**TG 15:0_34:1**

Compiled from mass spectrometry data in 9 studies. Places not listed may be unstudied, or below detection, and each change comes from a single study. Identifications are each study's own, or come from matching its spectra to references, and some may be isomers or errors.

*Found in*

• blood plasma (Homo sapiens)	3 studies
• blood serum (Homo sapiens)	1 study
• adipose stem cells (Homo sapiens)	1 study
• umbilical cord blood plasma (Homo sapiens)	1 study
• MCF-7 cells (Homo sapiens)	1 study
• T-47D cells (Homo sapiens)	1 study
• A549 cells (Homo sapiens)	1 study
• bone marrow-derived macrophages (Mus musculus)	1 study

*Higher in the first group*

• acetylated LDL preload vs untreated [bone marrow-derived macrophages from male C57BL/6J mice]: 7.3x (n=4)
• TLR2 ligand (48 h) vs untreated [bone marrow-derived macrophages from male C57BL/6J mice]: 4.3x (n=4)
• TLR3 ligand (48 h) vs untreated [bone marrow-derived macrophages from male C57BL/6J mice]: 19x (n=4)
• TLR4 ligand (48 h) vs untreated [bone marrow-derived macrophages from male C57BL/6J mice]: 55x (n=4); this study has 7 more such comparisons
• TLR2 ligand (24 h) vs untreated [bone marrow-derived macrophages differentiated in culture from C57BL/6J mice]: 1.8x (n=4)
• TLR3 ligand (24 h) vs untreated [bone marrow-derived macrophages differentiated in culture from C57BL/6J mice]: 1.5x (n=4)
• TLR4 ligand (24 h) vs untreated [bone marrow-derived macrophages differentiated in culture from C57BL/6J mice]: 1.8x (n=4)
• TLR7 ligand (24 h) vs untreated [bone marrow-derived macrophages differentiated in culture from C57BL/6J mice]: 1.7x (n=4); this study has 6 more such comparisons
• TLR2 ligand (48 h) vs untreated, wild type [bone marrow-derived macrophages from C57BL/6J mice]: 9.8x (n=4)
• TLR3 ligand (48 h) vs untreated, wild type [bone marrow-derived macrophages from C57BL/6J mice]: 8.1x (n=3)
• TLR4 ligand (48 h) vs untreated, wild type [bone marrow-derived macrophages from C57BL/6J mice]: 27x (n=4)
• TLR2 ligand (48 h) vs untreated, TRIF knockout [bone marrow-derived macrophages from C57BL/6J mice]: 8x (n=4); this study has 2 more such comparisons
• TLR2 ligand (48 h) vs untreated [bone marrow-derived macrophages from C57BL/6J mice]: 9.5x (n=4)
• TLR3 ligand (48 h) vs untreated [bone marrow-derived macrophages from C57BL/6J mice]: 24x (n=4)
• TLR4 ligand (48 h) vs untreated [bone marrow-derived macrophages from C57BL/6J mice]: 37x (n=4)
• TLR7 ligand (48 h) vs untreated [bone marrow-derived macrophages from C57BL/6J mice]: 55x (n=4); this study has 2 more such comparisons
• interferon-beta vs untreated [bone marrow-derived macrophages from C57BL/6J mice, wild-type]: 2.6x (n=4)
• interferon-gamma vs untreated [bone marrow-derived macrophages from C57BL/6J mice, wild-type]: 2.9x (n=4)
• TLR3 ligand vs untreated [bone marrow-derived macrophages from C57BL/6J mice, wild-type]: 6.8x (n=4)
• TLR4 ligand vs untreated [bone marrow-derived macrophages from C57BL/6J mice, wild-type]: 19x (n=4); this study has 4 more such comparisons
• giredestrant (1 nM, 7 days) vs DMSO [human MCF-7 breast cancer cells]: 1.8x (n=4)
• palbociclib (200 nM, 7 days) vs DMSO [human MCF-7 breast cancer cells]: 1.6x (n=4)
• giredestrant plus palbociclib (7 days) vs DMSO [human MCF-7 breast cancer cells]: 2.9x (n=4)

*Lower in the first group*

• giredestrant plus palbociclib (7 days) vs DMSO [human T-47D breast cancer cells]: 1.6x (n=4)